## PF3D7_1117000 (Major facilitator superfamily domain-containing protein), Plasmodium falciparum [Q8IIJ7]

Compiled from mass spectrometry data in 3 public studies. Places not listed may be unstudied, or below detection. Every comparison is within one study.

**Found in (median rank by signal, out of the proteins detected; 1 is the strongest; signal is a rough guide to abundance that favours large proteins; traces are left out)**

- asexual blood stage (Plasmodium falciparum with Homo sapiens) — rank 2000 of 5900 (1 study)
- stage V gametocytes — rank 1500 of 2300 (1 study)
- cultured cells — rank 2600 of 4200 (1 study)